== yybJ Uncharacterized ABC transporter ATP-binding protein YybJ in Bacillus subtilis ==

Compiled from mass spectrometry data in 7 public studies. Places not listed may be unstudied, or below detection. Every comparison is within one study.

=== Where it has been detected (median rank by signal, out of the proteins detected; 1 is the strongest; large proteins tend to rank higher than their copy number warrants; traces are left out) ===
  pellicle biofilm: no. 560 of 2500 (1 study)
  cultured cells: no. 570 of 1700 (6 studies, 300 to 1100)

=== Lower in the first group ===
  Bacillus subtilis PY79 wild-type cells; 3% ethanol (60 min) vs untreated: 1.6× (n=3)
  Bacillus subtilis PY79 cells with clean deletion of rsbRA-rsbS and all other stressosome components; 3% ethanol (60 min) vs untreated, in stressosome deletion strain: 1.7× (n=3)
  Bacillus subtilis PY79 cells with stop codons in rsbRA and rsbS and deletion of other stressosome components; 3% ethanol (60 min) vs untreated, in rsbRA/rsbS stop-codon strain: 1.5× (n=3)
  Bacillus subtilis cultures grown in LB medium at 37 °C; 30 min at 54 °C vs before heat shock, ymcA deletion: 2.2× (n=3)
  Bacillus subtilis cultures grown in LB medium at 37 °C; 60 min at 54 °C vs before heat shock, ymcA deletion: 2.2× (n=3)
  Bacillus subtilis 168 cells grown in LB; transition phase vs late exponential phase, ymcA deletion: 1.6× (n=4)
  Bacillus subtilis 168 cells grown in LB; transition phase vs late exponential phase, (p)ppGpp0 mutant: 1.7× (n=4)
  Bacillus subtilis 168 cells grown in LB; ymcA deletion vs wild type, late exponential phase: 1.9× (n=4)
  Bacillus subtilis 168 cells grown in LB; ymcA deletion vs (p)ppGpp0 parent, late exponential phase: 1.7× (n=4)